# Histone H2A type 3 (H2AC25) in Homo sapiens

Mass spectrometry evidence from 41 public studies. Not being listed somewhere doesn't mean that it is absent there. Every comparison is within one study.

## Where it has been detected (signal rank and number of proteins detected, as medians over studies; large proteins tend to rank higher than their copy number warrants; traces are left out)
neuroblastoma cells: #7 of 800 (1 study)
bone marrow plasma cells: #15 of 2800 (1 study)
DKFZ-BT66 cells: #67 of 5700 (1 study)
DKFZ-BT40 cells: #78 of 5600 (1 study)
oral squamous cell carcinoma: #76 of 4600 (1 study)
placental villi: #130 of 3200 (1 study)
N/TERT-1 keratinocytes: #210 of 6900 (1 study)
placental villi (Homo sapiens with Zika virus): #150 of 3200 (1 study)
MCF7-TR cells: #190 of 3100 (1 study)
spleen: #240 of 3200 (1 study)
T-ALL cells: #440 of 7500 (1 study)
pericytes (Homo sapiens with Human immunodeficiency virus 1 with Severe acute respiratory syndrome coronavirus 2): #620 of 6500 (1 study)
left ventricle myocardium: #220 of 800 (1 study)
pericytes (Homo sapiens with Severe acute respiratory syndrome coronavirus 2): #650 of 6500 (1 study)
BT-549 cells: #930 of 5900 (2 studies, 560 to 1300)
pericytes: #1000 of 6500 (1 study)
hair shaft: #280 of 440 (1 study)
luminal progenitor cells: #1100 of 5800 (1 study)
ovarian carcinoma: #1000 of 4400 (1 study)
Huh7 cells (Homo sapiens with MERS coronavirus): #1400 of 6900 (1 study)
T47D cells: #1300 of 5600 (3 studies, 930 to 3800)
786-O cells: #920 of 1600 (1 study)
Huh7 cells (Homo sapiens with SARS coronavirus): #2200 of 6500 (1 study)
1321N1 cells: #3100 of 11000 (1 study)
melanoma: #2700 of 7300 (1 study)
breast: #2500 of 5900 (1 study)
nasal mucosa: #2100 of 4000 (1 study)
BT-474 cells: #2400 of 5200 (2 studies, 1500 to 3300)
A549 cells (Homo sapiens with Human adenovirus C serotype 5): #2700 of 5600 (1 study)
U937 cells: #3300 of 7300 (1 study)
MDA-MB-468 cells: #2900 of 5600 (1 study)
MDA-MB-231-LM2 cells: #3200 of 5600 (1 study)
SH-SY5Y cells: #4100 of 8400 (2 studies, 3100 to 5200)
MCF10A cells: #3400 of 5600 (1 study)
OECM-1 cells: #3800 of 6700 (1 study)
SNU-C5 cells (Homo sapiens with Escherichia coli): #4500 of 9100 (1 study)
SK-MEL-28 cells: #4000 of 7000 (2 studies, 440 to 7500)
HCT116 cells: #4000 of 7000 (2 studies, 3900 to 4100)
SNU-C5 cells: #4400 of 8000 (1 study)
SK-BR-3 cells: #3800 of 5600 (1 study)
iPSC-derived neural cells: #4900 of 8300 (1 study)
BE(2)-C cells: #4900 of 7400 (1 study)

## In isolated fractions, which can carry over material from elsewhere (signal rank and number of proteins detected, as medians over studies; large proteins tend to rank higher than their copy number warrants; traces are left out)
kidney tubulointerstitium, cellular fraction: #16 of 2000 (1 study)
kidney organoids, extracellular matrix: #40 of 3500 (1 study)
kidney tubulointerstitium, extracellular matrix-enriched fraction: #78 of 1500 (1 study)
glomerulus, extracellular matrix-enriched fraction: #150 of 1100 (1 study)
HCT116 cells, nucleus: #730 of 2700 (1 study)
kidney organoids, cellular fraction: #1000 of 4100 (1 study)

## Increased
colorectal cancer patient-derived organoid cells expanded in culture | interferon gamma (600 ng/ml, 48 h) vs DMSO vehicle control | 7.6-fold (n=3)
neutrophil extracellular traps released by human blood neutrophils | PAR2 agonist AC 264613 (100 µM, 3 h) vs untreated | 6.6-fold (n=3)

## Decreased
full-thickness skin biopsies from leg wounds of healthy older adults | 2 days after wounding vs 1 day after wounding | 4.1-fold (n=14)
full-thickness skin biopsies from leg wounds of healthy older adults | 7 days after wounding vs 1 day after wounding | 3.4-fold (n=14)
human SW620 colorectal adenocarcinoma cells | Pladienolide B (1.5 nM, 48 h) vs untreated | 1.4-fold (n=3)

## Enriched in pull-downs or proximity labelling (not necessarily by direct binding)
streptavidin pull-downs of miniTurbo proximity labelling in human Flp-In T-REx 293 cells | RIPK2-miniTurbo pull-down vs GFP-miniTurbo, both DMSO | 3.4-fold (n=3)

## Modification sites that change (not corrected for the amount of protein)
K119 acetylation (Q7L7L0): human HAP1 cells | HDAC3 knockout with catalytically inactive HDAC3 vs wild type | 1.4-fold lower (n=3)
K126 acetylation (Q7L7L0): human HAP1 cells | HDAC3 knockout with catalytically inactive HDAC3 vs wild type | 1.5-fold lower (n=3)
K96 acetylation (H2AC25): human SGBS adipocytes differentiated for 12 days | 2 µM rosiglitazone vs solvent control | 8.2-fold lower (n=4)
K96 acetylation (H2AC25): human SGBS adipocytes differentiated for 12 days | 10 µM MINCH vs solvent control | 2.7-fold lower (n=4)